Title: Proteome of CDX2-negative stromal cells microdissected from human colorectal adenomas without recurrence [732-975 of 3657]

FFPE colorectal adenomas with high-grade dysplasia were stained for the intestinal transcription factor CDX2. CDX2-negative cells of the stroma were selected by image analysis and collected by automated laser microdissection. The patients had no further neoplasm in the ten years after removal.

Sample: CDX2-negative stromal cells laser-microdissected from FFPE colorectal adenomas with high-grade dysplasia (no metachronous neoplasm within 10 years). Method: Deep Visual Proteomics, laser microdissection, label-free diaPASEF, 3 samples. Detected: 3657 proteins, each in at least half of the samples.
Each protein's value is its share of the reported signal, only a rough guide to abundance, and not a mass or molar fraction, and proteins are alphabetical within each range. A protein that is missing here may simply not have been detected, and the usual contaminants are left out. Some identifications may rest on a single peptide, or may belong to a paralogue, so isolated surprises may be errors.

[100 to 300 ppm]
gene,protein_id,name
ACLY,P53396,ATP-citrate synthase
ACOT1,Q86TX2,Acyl-coenzyme A thioesterase 1
ACTG1,I3L4N8,Actin gamma 1
AHCYL2,Q96HN2,Adenosylhomocysteinase 3
ALDH18A1,P54886,Delta-1-pyrroline-5-carboxylate synthase
ALDH6A1,Q02252,"Methylmalonate-semialdehyde/malonate-semialdehyde dehydrogenase [acylating], mitochondrial"
ALDH7A1,P49419,Alpha-aminoadipic semialdehyde dehydrogenase
ALOX15,P16050,Polyunsaturated fatty acid lipoxygenase ALOX15
ANP32B,Q92688,Acidic leucine-rich nuclear phosphoprotein 32 family member B
ANXA7,P20073,Annexin A7
AP1B1,Q10567,AP-1 complex subunit beta-1
AP2A1,O95782,AP-2 complex subunit alpha-1
AP2B1,P63010,AP-2 complex subunit beta
AP2S1,P53680,AP-2 complex subunit sigma
APOE,P02649,Apolipoprotein E
ARFIP1,P53367,Arfaptin-1
ARHGAP1,Q07960,Rho GTPase-activating protein 1
ASMTL,O95671,Probable bifunctional dTTP/UTP pyrophosphatase/methyltransferase protein
ASS1,P00966,Argininosuccinate synthase
ATP5F1C,P36542,"ATP synthase F(1) complex subunit gamma, mitochondrial"
ATP5PB,P24539,"ATP synthase peripheral stalk subunit b, mitochondrial"
ATP8A1,Q9Y2Q0,Phospholipid-transporting ATPase IA
BPI,P17213,Bactericidal permeability-increasing protein
C4B,P0C0L5,Complement C4-B
CALU,O43852,Calumenin
CAPNS1,K7ELJ7,Calpain small subunit 1
CASP1,P29466,Caspase-1
CASP10,Q92851,Caspase-10
CAST,A0A0C4DGB5,Calpastatin
CD74,P04233,HLA class II histocompatibility antigen gamma chain
CHCHD3,Q9NX63,MICOS complex subunit MIC19
CHDH,Q8NE62,"Choline dehydrogenase, mitochondrial"
CLU,P10909,Clusterin
COL14A1,Q05707,Collagen alpha-1(XIV) chain
COL4A1,P02462,Collagen alpha-1(IV) chain
CPNE1,Q99829,Copine-1
CPNE3,O75131,Copine-3
CPPED1,Q9BRF8,Serine/threonine-protein phosphatase CPPED1
CPSF7,Q8N684,Cleavage and polyadenylation specificity factor subunit 7
CRYZ,Q08257,Quinone oxidoreductase
CSE1L,P55060,Exportin-2
CSRP1,P21291,Cysteine and glycine-rich protein 1
CST3,P01034,Cystatin-C
CSTB,P04080,Cystatin-B
DARS1,P14868,"Aspartate--tRNA ligase, cytoplasmic"
DBNL,Q9UJU6,Drebrin-like protein
DCXR,Q7Z4W1,L-xylulose reductase
DDB1,Q16531,DNA damage-binding protein 1
DDX23,Q9BUQ8,Probable ATP-dependent RNA helicase DDX23
DDX3X,O00571,ATP-dependent RNA helicase DDX3X
DHRS7,Q9Y394,Dehydrogenase/reductase SDR family member 7
DLST,P36957,"Dihydrolipoyllysine-residue succinyltransferase component of 2-oxoglutarate dehydrogenase complex, mitochondrial"
DNAJB11,Q9UBS4,DnaJ homolog subfamily B member 11
DPP3,Q9NY33,Dipeptidyl peptidase 3
DPT,Q07507,Dermatopontin
DPYSL3,Q14195,Dihydropyrimidinase-related protein 3
DSTN,P60981,Destrin
ECH1,Q13011,"Delta(3,5)-Delta(2,4)-dienoyl-CoA isomerase, mitochondrial"
ECHS1,P30084,"Enoyl-CoA hydratase, mitochondrial"
EHD2,Q9NZN4,EH domain-containing protein 2
EIF2S1,P05198,Eukaryotic translation initiation factor 2 subunit 1
EIF3A,Q14152,Eukaryotic translation initiation factor 3 subunit A
EIF3C,Q99613,Eukaryotic translation initiation factor 3 subunit C
EIF3E,P60228,Eukaryotic translation initiation factor 3 subunit E
EIF3K,Q9UBQ5,Eukaryotic translation initiation factor 3 subunit K
ELANE,P08246,Neutrophil elastase
EML2,O95834,Echinoderm microtubule-associated protein-like 2
EML4,Q9HC35,Echinoderm microtubule-associated protein-like 4
ENG,P17813,Endoglin
ENTPD1,P49961,Ectonucleoside triphosphate diphosphohydrolase 1
ERAP1,Q9NZ08,Endoplasmic reticulum aminopeptidase 1
ESYT1,Q9BSJ8,Extended synaptotagmin-1
FAU,E9PR30,FAU ubiquitin like and ribosomal protein S30 fusion
FDPS,P14324,Farnesyl pyrophosphate synthase
FKBP1A,P62942,Peptidyl-prolyl cis-trans isomerase FKBP1A
FKBP3,Q00688,Peptidyl-prolyl cis-trans isomerase FKBP3
FMNL1,O95466,Formin-like protein 1
FXR1,P51114,RNA-binding protein FXR1
GALM,Q96C23,Galactose mutarotase
GC,D6RF35,Vitamin D-binding protein
GCDH,Q92947,"Glutaryl-CoA dehydrogenase, mitochondrial"
GFPT1,Q06210,Glutamine--fructose-6-phosphate aminotransferase [isomerizing] 1
GFUS,Q13630,GDP-L-fucose synthase
GORASP2,Q9H8Y8,Golgi reassembly-stacking protein 2
GPA33,Q99795,Cell surface A33 antigen
GRHPR,Q9UBQ7,Glyoxylate reductase/hydroxypyruvate reductase
GSPT1,P15170,Eukaryotic peptide chain release factor GTP-binding subunit ERF3A
H1-0,P07305,Histone H1.0
HADHA,P40939,"Trifunctional enzyme subunit alpha, mitochondrial"
HCFC1,P51610,Host cell factor 1
HDAC2,Q92769,Histone deacetylase 2
HEXA,P06865,Beta-hexosaminidase subunit alpha
HLA-DQB1,P01920,"HLA class II histocompatibility antigen, DQ beta 1 chain"
HMGB1,P09429,High mobility group protein B1
HNRNPH3,P31942,Heterogeneous nuclear ribonucleoprotein H3
HSPA6,P17066,Heat shock 70 kDa protein 6
IARS1,P41252,"Isoleucine--tRNA ligase, cytoplasmic"
IDH2,P48735,"Isocitrate dehydrogenase [NADP], mitochondrial"
IGHG4,P01861,Immunoglobulin heavy constant gamma 4
IGHV3-64D,A0A0J9YX35,Immunoglobulin heavy variable 3-64D
IGHV4-38-2,P0DP08,Immunoglobulin heavy variable 4-38-2
IGKV1-5,P01602,Immunoglobulin kappa variable 1-5
IKZF3,Q9UKT9,Zinc finger protein Aiolos
ILF2,Q12905,Interleukin enhancer-binding factor 2
ITGB1,P05556,Integrin beta-1
KARS1,Q15046,Lysine--tRNA ligase
KCTD12,Q96CX2,BTB/POZ domain-containing protein KCTD12
KIF21A,Q7Z4S6,Kinesin-like protein KIF21A
KIFBP,A0A1B0GUA3,KIF-binding protein
KNG1,P01042,Kininogen-1
KRAS,P01116,GTPase KRas
LAMC1,P11047,Laminin subunit gamma-1
LAMTOR4,Q0VGL1,Ragulator complex protein LAMTOR4
LANCL1,O43813,Glutathione S-transferase LANCL1
LATS1,O95835,Serine/threonine-protein kinase LATS1
LGALS9,O00182,Galectin-9
LRPPRC,P42704,"Leucine-rich PPR motif-containing protein, mitochondrial"
LRRC40,Q9H9A6,Leucine-rich repeat-containing protein 40
LTA4H,P09960,Leukotriene A-4 hydrolase
LTC4S,Q16873,Leukotriene C4 synthase
MACF1,H3BPE1,Microtubule actin crosslinking factor 1
MAPK3,P27361,Mitogen-activated protein kinase 3
MAT2A,P31153,S-adenosylmethionine synthase isoform type-2
MCTS1,Q9ULC4,Malignant T-cell-amplified sequence 1
MFSD10,Q14728,Major facilitator superfamily domain-containing protein 10
MRPL38,Q96DV4,Large ribosomal subunit protein mL38
MYDGF,Q969H8,Myeloid-derived growth factor
MYO1D,O94832,Unconventional myosin-Id
NANS,Q9NR45,N-acetylneuraminate-9-phosphate synthase
NAPA,P54920,Alpha-soluble NSF attachment protein
NAPRT,Q6XQN6,Nicotinate phosphoribosyltransferase
NASP,P49321,Nuclear autoantigenic sperm protein
NCOA5,Q9HCD5,Nuclear receptor coactivator 5
NDUFA13,Q9P0J0,NADH dehydrogenase [ubiquinone] 1 alpha subcomplex subunit 13
NDUFS1,P28331,"NADH-ubiquinone oxidoreductase 75 kDa subunit, mitochondrial"
NEDD8-MDP1,E9PL57,Magnesium-dependent phosphatase 1
NENF,Q9UMX5,Neudesin
NID1,P14543,Nidogen-1
NIPSNAP1,Q9BPW8,Protein NipSnap homolog 1
NPEPPS,P55786,Puromycin-sensitive aminopeptidase
NUDT21,O43809,Cleavage and polyadenylation specificity factor subunit 5
OTOL1,A6NHN0,Otolin-1
PABPC4,Q13310,Polyadenylate-binding protein 4
PABPN1,Q86U42,Polyadenylate-binding protein 2
PAFAH1B3,Q15102,Platelet-activating factor acetylhydrolase IB subunit alpha1
PALLD,Q8WX93,Palladin
PARL,Q9H300,"Presenilin-associated rhomboid-like protein, mitochondrial"
PCBD1,P61457,Pterin-4-alpha-carbinolamine dehydratase
PCK2,Q16822,"Phosphoenolpyruvate carboxykinase [GTP], mitochondrial"
PCMT1,P22061,Protein-L-isoaspartate(D-aspartate) O-methyltransferase
PDGFRB,P09619,Platelet-derived growth factor receptor beta
PDHB,P11177,"Pyruvate dehydrogenase E1 component subunit beta, mitochondrial"
PDLIM3,Q53GG5,PDZ and LIM domain protein 3
PDLIM7,Q9NR12,PDZ and LIM domain protein 7
PDXDC1,Q6P996,Pyridoxal-dependent decarboxylase domain-containing protein 1
PDXK,O00764,Pyridoxal kinase
PFKL,P17858,"ATP-dependent 6-phosphofructokinase, liver type"
PGM1,P36871,Phosphoglucomutase-1
PGRMC2,O15173,Membrane-associated progesterone receptor component 2
PHGDH,O43175,D-3-phosphoglycerate dehydrogenase
PHPT1,Q9NRX4,14 kDa phosphohistidine phosphatase
POLR1A,O95602,DNA-directed RNA polymerase I subunit RPA1
POSTN,Q15063,Periostin
PPA2,Q9H2U2,"Inorganic pyrophosphatase 2, mitochondrial"
PPP1R12A,O14974,Protein phosphatase 1 regulatory subunit 12A
PPP2CB,P62714,Serine/threonine-protein phosphatase 2A catalytic subunit beta isoform
PPP3CA,Q08209,Protein phosphatase 3 catalytic subunit alpha
PPT1,P50897,Palmitoyl-protein thioesterase 1
PRPF8,Q6P2Q9,Pre-mRNA-processing-splicing factor 8
PSIP1,O75475,PC4 and SFRS1-interacting protein
PSMA2,P25787,Proteasome subunit alpha type-2
PSMA6,G3V5Z7,Proteasome subunit alpha type
PSMD13,Q9UNM6,26S proteasome non-ATPase regulatory subunit 13
PSMD2,Q13200,26S proteasome non-ATPase regulatory subunit 2
PSMD5,Q16401,26S proteasome non-ATPase regulatory subunit 5
PSME2,Q9UL46,Proteasome activator complex subunit 2
PSPC1,Q8WXF1,Paraspeckle component 1
PTBP1,A0A0U1RRM4,Polypyrimidine tract-binding protein 1
PTGES3,Q15185,Prostaglandin E synthase 3
PTPN6,P29350,Tyrosine-protein phosphatase non-receptor type 6
PTPRC,P08575,Receptor-type tyrosine-protein phosphatase C
PYGB,P11216,"Glycogen phosphorylase, brain form"
RAB5B,P61020,Ras-related protein Rab-5B
RAB6B,Q9NRW1,Ras-related protein Rab-6B
RABEP1,Q15276,Rab GTPase-binding effector protein 1
RAC2,P15153,Ras-related C3 botulinum toxin substrate 2
RALY,Q9UKM9,RNA-binding protein Raly
RAP1B,F5GZG1,"RAP1B, member of RAS oncogene family"
RBBP4,Q09028,Histone-binding protein RBBP4
RBM3,P98179,RNA-binding protein 3
RBMXL3,Q8N7X1,"RNA-binding motif protein, X-linked-like-3"
RCC1,P18754,Regulator of chromosome condensation
RPL11,P62913,Large ribosomal subunit protein uL5
RPL28,H0YMF4,Large ribosomal subunit protein eL28
RPL7A,P62424,Large ribosomal subunit protein eL8
RPS21,P63220,Small ribosomal subunit protein eS21
RPS4X,P62701,"Small ribosomal subunit protein eS4, X isoform"
RUVBL1,Q9Y265,RuvB-like 1
SBDS,Q9Y3A5,Ribosome maturation protein SBDS
SCARB2,Q14108,Lysosome membrane protein 2
SEC11A,P67812,Signal peptidase complex catalytic subunit SEC11A
SEC11C,Q9BY50,Signal peptidase complex catalytic subunit SEC11C
SEC22B,O75396,Vesicle-trafficking protein SEC22b
SEC24C,P53992,Protein transport protein Sec24C
SEC61B,P60468,Protein transport protein Sec61 subunit beta
SEPTIN11,Q9NVA2,Septin-11
SEPTIN7,E7ES33,Septin
SEPTIN9,Q9UHD8,Septin-9
SERPINB8,P50452,Serpin B8
SERPINB9,P50453,Serpin B9
SERPING1,P05155,Plasma protease C1 inhibitor
SF3B2,E9PPJ0,Splicing factor 3b subunit 2
SFXN3,Q9BWM7,Sideroflexin-3
SH3BGRL,O75368,Adapter SH3BGRL
SH3D19,A0A0U1RQE4,SH3 domain-containing protein 19
SHANK2,Q9UPX8,SH3 and multiple ankyrin repeat domains protein 2
SIGMAR1,Q99720,Sigma non-opioid intracellular receptor 1
SMU1,Q2TAY7,WD40 repeat-containing protein SMU1
SNU13,B1AHD1,NHP2-like protein 1
SNX2,O60749,Sorting nexin-2
SRRM2,Q9UQ35,Serine/arginine repetitive matrix protein 2
SRSF9,Q13242,Serine/arginine-rich splicing factor 9
STAT1,P42224,Signal transducer and activator of transcription 1-alpha/beta
STT3B,Q8TCJ2,Dolichyl-diphosphooligosaccharide--protein glycosyltransferase subunit STT3B
STX7,O15400,Syntaxin-7
SUCLG2,Q96I99,"Succinate--CoA ligase [GDP-forming] subunit beta, mitochondrial"
SUGT1,Q9Y2Z0,Protein SGT1 homolog
SYNE1,Q8NF91,Nesprin-1
SYNGR2,O43760,Synaptogyrin-2
TARS1,P26639,"Threonine--tRNA ligase 1, cytoplasmic"
TBCA,O75347,Tubulin-specific chaperone A
TCEA1,P23193,Transcription elongation factor A protein 1
TFAM,Q00059,"Transcription factor A, mitochondrial"
TNRC6C,A0A1B0GU24,Trinucleotide repeat-containing gene 6C protein
TSN,Q15631,Translin
TUBB1,Q9H4B7,Tubulin beta-1 chain
UBE2M,P61081,NEDD8-conjugating enzyme Ubc12
UFL1,O94874,E3 UFM1-protein ligase 1
UGDH,O60701,UDP-glucose 6-dehydrogenase
UPF1,Q92900,Regulator of nonsense transcripts 1
USO1,O60763,General vesicular transport factor p115
VDAC2,P45880,Non-selective voltage-gated ion channel VDAC2
VTN,P04004,Vitronectin
ZMYM6,O95789,Zinc finger MYM-type protein 6